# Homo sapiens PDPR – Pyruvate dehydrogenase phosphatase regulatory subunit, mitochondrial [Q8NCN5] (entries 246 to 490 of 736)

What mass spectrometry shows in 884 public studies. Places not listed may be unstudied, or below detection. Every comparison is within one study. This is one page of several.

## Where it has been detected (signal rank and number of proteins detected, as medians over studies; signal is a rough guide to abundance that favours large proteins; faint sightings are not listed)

iPSC-derived dopaminergic neurons: no. 2800 of 8800 (1 study)
MCF-7 cells: no. 2400 of 6100 (22 studies, middle half 1800 to 3000)
SK-MEL-147 cells: no. 2700 of 8000 (1 study)
SK-N-SH cells: no. 1700 of 3300 (1 study)
gastric cancer cell lines: no. 2600 of 7500 (1 study)
A673 cells: no. 2300 of 5900 (2 studies, 2100 to 2600)
leukemic stem/progenitor cells: no. 2700 of 7800 (1 study)
Ewing sarcoma xenograft tumors (Homo sapiens with Mus musculus): no. 2300 of 5600 (1 study)
colon mucosa: no. 2100 of 4900 (1 study)
A549 cells (Homo sapiens with Influenza A virus): no. 2800 of 8600 (3 studies, 1100 to 3500)
iPS cells: no. 2000 of 4300 (3 studies, 2000 to 2100)
ECRF24 cells: no. 1800 of 3300 (1 study)
Kasumi-1 cells: no. 2000 of 4200 (3 studies, 1300 to 2900)
internal thoracic artery endothelial cells: no. 1700 of 3000 (1 study)
cultured breast cell line: no. 2600 of 6900 (1 study)
oral squamous cell carcinoma: no. 2100 of 4600 (1 study)
synovial fibroblasts: no. 2400 of 6000 (1 study)
HaCaT cells: no. 2800 of 8400 (3 studies, 2500 to 3400)
pancreatic duct-like organoids: no. 2200 of 5200 (2 studies, 1700 to 2800)
skin fibroblasts: no. 2000 of 4100 (5 studies, 1700 to 4900)
peripheral blood leukocytes: no. 2000 of 4100 (1 study)
articular chondrocytes: no. 2600 of 7200 (1 study)
A375R cells: no. 2300 of 5600 (1 study)
ovarian tumor: no. 2700 of 7300 (3 studies, 2400 to 3800)
PeTa cells: no. 1900 of 3700 (1 study)
A549 cells (Homo sapiens with Simian adenovirus Y25 with Severe acute respiratory syndrome coronavirus 2): no. 2500 of 6400 (1 study)
patient-derived tumoroids: no. 2500 of 6600 (1 study)
breast tumor: no. 2100 of 4400 (4 studies, 1900 to 2500)
cultured cancer cells: no. 2800 of 8300 (1 study)
A431 cells: no. 2800 of 7900 (3 studies, 1700 to 3800)
MDA-MB-231 cells: no. 2300 of 5700 (21 studies, middle half 1900 to 2600)
BT40 cells: no. 2100 of 4600 (1 study)
NIH:OVCAR-3 cells: no. 2200 of 4900 (1 study)
MCF7 and T47D cells: no. 2700 of 7400 (1 study)
MelJuSo cells: no. 2200 of 5000 (2 studies, 1200 to 3300)
SF188 cells: no. 1700 of 2800 (1 study)
Ramos cells: no. 2600 of 6600 (3 studies, 2100 to 3700)
platelets: no. 1900 of 3500 (3 studies, 1400 to 2200)
SH-SY5Y cells: no. 2700 of 7500 (11 studies, middle half 2500 to 3000)
monocytes: no. 1700 of 2800 (1 study)
AC16 cells: no. 2600 of 6500 (2 studies, 1800 to 3400)
urinary bladder: no. 2200 of 4600 (1 study)
LN-18 cells: no. 1500 of 2300 (1 study)
iPSC-derived astrocytes (Homo sapiens with JC polyomavirus): no. 2800 of 7600 (1 study)
epithelial cells: no. 1700 of 2900 (1 study)
HFF-1 cells: no. 2700 of 7200 (2 studies)
brain microvascular endothelial cells: no. 2200 of 4900 (5 studies, 2100 to 3400)
THP-1 cells: no. 2500 of 5900 (13 studies, middle half 1400 to 2700)
SK-N-SH cells (Homo sapiens with West Nile virus): no. 1800 of 3200 (1 study)
SK-MEL-239 cells: no. 2200 of 4700 (1 study)
22Rv1 cells: no. 2500 of 6000 (5 studies, 2100 to 2900)
granulosa cells: no. 2300 of 5200 (2 studies, 2200 to 2500)
HL-60 cells: no. 2400 of 5700 (3 studies, 1800 to 3100)
bile duct: no. 2200 of 4600 (1 study)
blood platelets: no. 2000 of 3700 (2 studies, 1800 to 2100)
intermediate monocytes: no. 2100 of 4100 (1 study)
mobilized peripheral blood CD34+ cells: no. 2900 of 8300 (1 study)
U-937 cells: no. 2600 of 6400 (3 studies, 2200 to 3800)
KBM-7 cells: no. 2800 of 7500 (1 study)
colon cancer cells: no. 2500 of 6100 (1 study)
breast: no. 2600 of 6600 (2 studies, 1900 to 3300)
SaOS-2 cells: no. 2700 of 7000 (1 study)
Jurkat cells: no. 2700 of 6800 (11 studies, middle half 2100 to 2900)
HepAD38 cells: no. 2200 of 4400 (1 study)
esophagus: no. 2500 of 5900 (2 studies, 2400 to 2600)
BJ-5ta cells: no. 2600 of 6400 (1 study)
SK-N-SH cells (Homo sapiens with Japanese encephalitis virus): no. 1800 of 3200 (1 study)
cortical organoids: no. 2300 of 4900 (3 studies, 2000 to 2300)
lung: no. 2800 of 7300 (4 studies, 1700 to 3800)
HSMM-C3 cells: no. 2100 of 4100 (1 study)
iPSC-derived midbrain progenitor cells: no. 2700 of 6700 (1 study)
ReN-derived astrocytes: no. 1600 of 2300 (1 study)
PL45 cells: no. 1600 of 2500 (1 study)
hTERT RPE-1 cells: no. 2900 of 7800 (2 studies, 2200 to 3600)
Mast97 cells: no. 3100 of 8700 (1 study)
MD55A3 cells: no. 2900 of 7700 (1 study)
BT-474 cells: no. 2500 of 5800 (4 studies, 1000 to 2800)
HFF-1 cells (Homo sapiens with Human betaherpesvirus 5): no. 2400 of 5100 (1 study)
exocrine pancreas parenchyma: no. 2600 of 5900 (1 study)
A549-hACE2 cells: no. 2700 of 6700 (1 study)
NCI-H1975 cells: no. 3000 of 7900 (1 study)
OECM-1 cells: no. 2700 of 6700 (1 study)
medulloblastoma tumor: no. 3100 of 8300 (1 study)
OKF6/TERT1 cells: no. 2200 of 4100 (1 study)
umbilical vein endothelial cells: no. 2500 of 5600 (4 studies, 980 to 3400)
muscle-tendon tissue: no. 1800 of 3000 (1 study)
pancreatic stellate cells: no. 2200 of 4200 (1 study)
THP-1 macrophages: no. 2500 of 5500 (5 studies, 1600 to 3000)
neural progenitor cells: no. 2900 of 7500 (2 studies, 2200 to 3600)
lung endothelial cells: no. 3100 of 8500 (1 study)
HPNE cells: no. 2400 of 4900 (1 study)
skin: no. 2300 of 4700 (5 studies, 1900 to 2500)
skeletal muscle fibers: no. 1800 of 2800 (2 studies, 1400 to 2200)
osteoblasts: no. 2800 of 7100 (1 study)
lung tumor: no. 2700 of 6600 (3 studies, 2500 to 3800)
dermal lymphatic endothelial cells: no. 2300 of 4600 (1 study)
bone marrow mesenchymal stromal cells: no. 2400 of 4800 (2 studies, 2200 to 2600)
kidney endothelial cells: no. 3100 of 8500 (1 study)
induced neurons: no. 3000 of 7600 (3 studies, 1800 to 3400)
bone marrow stromal stem cells: no. 2100 of 3700 (1 study)
ovarian clear cell carcinoma cells: no. 2700 of 6100 (1 study)
iPSC-derived cortical neurons: no. 2500 of 5500 (2 studies, 1600 to 3400)
gingival fibroblasts (Homo sapiens with Human alphaherpesvirus 1): no. 2500 of 5200 (1 study)
SUP-T1 cells: no. 1900 of 3100 (1 study)
pheochromocytoma cells: no. 2100 of 3600 (1 study)
A549-hACE2 cells (Homo sapiens with Severe acute respiratory syndrome coronavirus 2): no. 2800 of 6700 (1 study)
HMC3 cells: no. 3100 of 8100 (2 studies, 2500 to 3600)
soleus muscle: no. 2300 of 4700 (2 studies, 1500 to 3200)
cardiac microtissue: no. 2000 of 3300 (1 study)
A1847 cells: no. 2300 of 4400 (1 study)
SUM159PT cells: no. 2600 of 5600 (3 studies, 1700 to 2700)
lymphoma cell lines: no. 3300 of 9100 (1 study)
iPSC-derived neurons: no. 2800 of 6800 (6 studies, 2200 to 3600)
metastatic pancreatic ductal adenocarcinoma tumor: no. 2900 of 7000 (1 study)
BxPC-3 cells: no. 2000 of 3400 (2 studies)
Calu-3 cells: no. 3000 of 7400 (2 studies, 2600 to 3400)
brain endothelial cells: no. 3200 of 8500 (1 study)
thymus: no. 1900 of 3100 (1 study)
adipocytes: no. 2100 of 3700 (2 studies, 1200 to 3000)
NCI-H1568 cells: no. 2900 of 7200 (1 study)
MOLM-13 cells: no. 3000 of 7600 (2 studies, 2700 to 3400)
MDA-MB-468 cells: no. 2700 of 6200 (4 studies, 2200 to 3200)
olfactory mucosa: no. 2000 of 3300 (1 study)
meninges: no. 2000 of 3100 (1 study)
mature monocyte-derived dendritic cells (Homo sapiens with human herpesvirus 1): no. 2100 of 3800 (1 study)
D283 Med cells: no. 3400 of 9600 (1 study)
dermal fibroblasts: no. 2700 of 6100 (4 studies, 1700 to 3100)
RMG-1 cells: no. 1800 of 2500 (1 study)
KCNR cells: no. 3300 of 8700 (1 study)
KG-1a cells: no. 2700 of 6000 (1 study)
ACHN cells: no. 2100 of 3400 (1 study)
MKL-1 cells (Homo sapiens with Merkel cell polyomavirus): no. 2200 of 3900 (1 study)
bone marrow mesenchymal stem cells: no. 3000 of 7100 (1 study)
exocrine pancreas: no. 2700 of 5800 (2 studies, 2600 to 2800)
CD8+ T cell clones: no. 1900 of 2800 (1 study)
placental villi (Homo sapiens with Zika virus): no. 2000 of 3200 (1 study)
thyroid gland: no. 2300 of 4100 (2 studies, 2200 to 2300)
anus: no. 1800 of 2600 (1 study)
ERα-CALUX cells: no. 2400 of 4700 (1 study)
substantia nigra: no. 2500 of 5000 (2 studies, 2200 to 2900)
HEK293T cells: no. 2800 of 6400 (24 studies, middle half 2400 to 3400)
hESC-derived organoids: no. 3000 of 7200 (1 study)
A549 cells: no. 3000 of 7100 (20 studies, middle half 2600 to 3600)
placental villi: no. 2000 of 3200 (1 study)
RPMI-8226 cells: no. 2800 of 6200 (2 studies, 2500 to 3100)
KM12 cells: no. 2600 of 5500 (2 studies, 1200 to 4100)
TT cells: no. 3200 of 8100 (1 study)
Flp-In T-REx 293 cells: no. 3300 of 8300 (1 study)
AsPC-1 cells: no. 2600 of 5300 (2 studies, 2500 to 2800)
Calu-3 cells (Homo sapiens with Severe acute respiratory syndrome coronavirus 2): no. 3100 of 7400 (3 studies, 2800 to 3200)
OE33 cells: no. 2400 of 4600 (2 studies, 2400 to 2500)
MAST109 cells: no. 3400 of 8700 (1 study)
fibroblasts (Homo sapiens with Murine respirovirus): no. 3100 of 7300 (1 study)
white matter: no. 2600 of 5200 (2 studies, 2500 to 2700)
A2780 cells: no. 3100 of 7300 (3 studies, 1700 to 3500)
LNCaP cells: no. 2900 of 6300 (5 studies, 2600 to 3900)
Ishikawa cells: no. 3000 of 6800 (1 study)
cardiac fibroblasts: no. 2300 of 3900 (1 study)
keratinocytes: no. 2400 of 4400 (2 studies, 1600 to 3200)
SW48 cells: no. 2100 of 3400 (1 study)
HT-29 cells: no. 3100 of 7500 (5 studies, 2200 to 3700)
K562 cells: no. 3000 of 6900 (16 studies, middle half 2500 to 3500)
jejunal enterocytes: no. 2800 of 6200 (1 study)
CHME3 cells: no. 2200 of 3800 (1 study)
T47D cells: no. 2700 of 5700 (4 studies, 990 to 3200)
tonsil: no. 2200 of 3600 (2 studies, 1200 to 3200)
KARPAS-45 cells: no. 2100 of 3400 (1 study)
LS174T cells: no. 2500 of 4700 (2 studies, 2300 to 2700)
U1 cells (Homo sapiens with Human immunodeficiency virus 1): no. 2900 of 6400 (1 study)
mesenchymal stem cells: no. 3000 of 6900 (2 studies, 1800 to 4300)
Caki-1 cells: no. 2100 of 3400 (1 study)
T-REx-293 cells: no. 3500 of 8900 (1 study)
pluripotent stem cells: no. 2800 of 5600 (1 study)
hepatic stellate cells: no. 2900 of 6400 (1 study)
SK-N-BE(2) cells (Homo sapiens with Human alphaherpesvirus 3): no. 2800 of 5600 (1 study)
SW480 cells: no. 3100 of 6900 (7 studies, 1900 to 4300)
CD3+ T cells: no. 2100 of 3100 (1 study)
Panc-1 cells: no. 3000 of 6600 (5 studies, 2800 to 4100)
hepatocytes: no. 2700 of 5200 (1 study)
olfactory bulb: no. 2200 of 3300 (1 study)
pancreatic neuroendocrine neoplasm: no. 3100 of 7000 (1 study)
T cells: no. 2400 of 4200 (4 studies, 1800 to 3700)
medulla oblongata: no. 2000 of 2900 (1 study)
limbal epithelial stem cells: no. 2400 of 4100 (1 study)
HaCaT cells (Homo sapiens with Human alphaherpesvirus 1): no. 2800 of 5800 (1 study)
brain organoids (Homo sapiens with Oropouche virus): no. 2700 of 5200 (1 study)
SW480 and SW620 cells: no. 2300 of 3700 (1 study)
cerebral cortex: no. 2900 of 6200 (2 studies, 2500 to 3400)
ChiPS4 cells: no. 2300 of 3900 (1 study)
KGN cells: no. 2500 of 4600 (2 studies, 1700 to 3300)
BLM cells: no. 3300 of 7700 (1 study)
2102Ep cells: no. 2100 of 3200 (1 study)
coronary artery endothelial cells: no. 2600 of 4700 (3 studies, 1300 to 2900)
stem cell-derived islets: no. 2600 of 4700 (1 study)
blood neutrophils: no. 2700 of 5000 (1 study)
NCI-H660 cells: no. 3700 of 9500 (1 study)
A549 cells (Homo sapiens with Influenza B virus): no. 2800 of 5300 (1 study)
brain: no. 2700 of 5100 (3 studies, 1500 to 3200)
femoral artery: no. 2300 of 3600 (1 study)
SET-2 cells: no. 2900 of 5900 (1 study)
hippocampus: no. 2800 of 5300 (1 study)
MNT-1 cells: no. 2900 of 5800 (2 studies, 1900 to 3900)
honeycomb cyst airway: no. 2300 of 3500 (1 study)
iPSC-derived podocytes: no. 2200 of 3400 (1 study)
OV81.2 cells: no. 3200 of 7200 (1 study)
neuroepithelial stem cells: no. 2200 of 3200 (1 study)
GAMG cells: no. 3200 of 7000 (2 studies, 2200 to 4100)
nasal epithelium ALI culture (Homo sapiens with Severe acute respiratory syndrome coronavirus 2): no. 2500 of 4300 (1 study)
low-grade serous ovarian cancer cells: no. 2200 of 3400 (1 study)
HCT-15 cells: no. 2800 of 5400 (1 study)
NB4 cells: no. 2700 of 4900 (2 studies, 2400 to 3000)
NCI-H2030 cells: no. 2900 of 5600 (2 studies)
SNU-423 cells: no. 3100 of 6600 (1 study)
VL-17A cells: no. 3000 of 6100 (1 study)
nasal epithelium ALI culture: no. 2500 of 4300 (1 study)
UM-UC-3 cells: no. 2200 of 3100 (1 study)
Caco-2 cells (Homo sapiens with Severe acute respiratory syndrome coronavirus 2): no. 2700 of 5100 (4 studies, 1400 to 3300)
LM2 cells: no. 3300 of 7400 (1 study)
glioma stem cells: no. 3600 of 8500 (2 studies, 3100 to 4000)
SNU-387 cells: no. 3100 of 6300 (2 studies, 3000 to 3200)
aortic valve: no. 2400 of 3800 (1 study)
low-grade serous ovarian carcinoma cell lines: no. 2900 of 5500 (1 study)
colon: no. 2600 of 4400 (4 studies, 1500 to 2900)
T2 cells: no. 2700 of 4700 (1 study)
HEK293 cells: no. 3300 of 7100 (22 studies, middle half 2900 to 3700)
kidney organoids: no. 2500 of 4200 (1 study)
A549 cells (Homo sapiens with Human adenovirus C serotype 5): no. 2900 of 5600 (1 study)
SK-MEL-2 cells: no. 3200 of 6600 (1 study)
SKOV3-IP1 cells: no. 3100 of 6300 (1 study)
HUVEC-CS cells: no. 3000 of 5900 (1 study)
liver metastasis: no. 3300 of 7000 (1 study)
HK-2 cells (Homo sapiens with Severe acute respiratory syndrome coronavirus 2): no. 2600 of 4300 (1 study)
LOUCY cells: no. 2400 of 3600 (1 study)
RCC4 cells: no. 3200 of 6300 (1 study)
iPSC-derived myoblasts: no. 3000 of 5700 (1 study)
ABC-1 cells: no. 2300 of 3300 (1 study)
tumor: no. 3100 of 6200 (1 study)
SCC-25 cells: no. 2300 of 3300 (1 study)
luminal progenitor cells: no. 3000 of 5800 (1 study)
QBI-293 cells: no. 3300 of 7000 (1 study)
trophectoderm-like cells: no. 3700 of 8600 (1 study)
3D bone model: no. 2300 of 3300 (1 study)
Tig120 fibroblasts: no. 2400 of 3500 (1 study)
iPSC-derived cardiomyocyte differentiation culture: no. 2600 of 4400 (1 study)
monocyte-derived mature dendritic cells (Homo sapiens with Human alphaherpesvirus 2): no. 2500 of 3900 (1 study)